== Excitatory amino acid transporter 2 (Slc1a2), Rattus norvegicus ==

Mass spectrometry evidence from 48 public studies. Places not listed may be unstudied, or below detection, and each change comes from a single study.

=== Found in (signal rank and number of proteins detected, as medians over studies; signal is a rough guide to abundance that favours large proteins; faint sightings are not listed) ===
neocortex | rank 28 of 3300 (1 study)
medial amygdala | rank 46 of 4500 (1 study)
hippocampus | rank 55 of 4000 (11 studies, middle half 42 to 70)
lateral septum | rank 57 of 3800 (1 study)
medial prefrontal cortex | rank 75 of 4500 (1 study)
spinal cord | rank 85 of 5500 (4 studies, 42 to 170)
spinal dorsal horn | rank 48 of 1700 (1 study)
brain | rank 130 of 3200 (9 studies, middle half 77 to 140)
nucleus accumbens | rank 190 of 5900 (2 studies, 79 to 290)
cerebral cortex | rank 170 of 3900 (1 study)
frontal cortex | rank 210 of 5800 (2 studies, 62 to 360)
cerebellar white matter | rank 340 of 4900 (1 study)
cerebellum molecular layer | rank 470 of 5100 (1 study)
trigeminal ganglion | rank 590 of 4800 (1 study)
ependymal cells | rank 400 of 1100 (1 study)
cochlea | rank 670 of 2000 (1 study)
cortical neurons | rank 1100 of 4700 (1 study)
visual cortex | rank 800 of 1900 (1 study)
oligodendrocyte precursor cells | rank 2000 of 3400 (1 study)

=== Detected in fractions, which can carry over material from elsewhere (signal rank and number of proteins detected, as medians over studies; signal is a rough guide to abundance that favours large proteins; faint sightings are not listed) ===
cortical neurons, cell surface | rank 1 of 830 (1 study)
hippocampus, synaptosomes | rank 29 of 2100 (1 study)
striatum, membranes | rank 31 of 2400 (1 study)
hippocampus, synaptoneurosomes | rank 55 of 3800 (1 study)
forebrain, postsynaptic density lattice | rank 38 of 360 (1 study)
prefrontal cortex, synaptosomes | rank 100 of 1800 (1 study)
frontal cortex, synaptosomes | rank 230 of 6700 (1 study)
prefrontal cortex, non-synaptic mitochondria | rank 240 of 960 (1 study)
cultured neurons, membranes | rank 450 of 2300 (1 study)
brain, synaptic vesicles | rank 540 of 2300 (2 studies, 220 to 860)

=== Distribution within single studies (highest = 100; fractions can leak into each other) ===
brain 100, testis 1

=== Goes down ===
right cerebral cortex of adult rats | MCAO with 7 days reperfusion vs sham | 1.8× (n=4)

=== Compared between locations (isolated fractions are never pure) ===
Rattus norvegicus brain | synaptic vesicle fraction vs synaptosome fraction | 7.7× lower (n=3)
Rattus norvegicus | brain vs liver | quantified only in brain (n=3)
Rattus norvegicus | liver vs brain | quantified only in brain (n=8, technical repeats)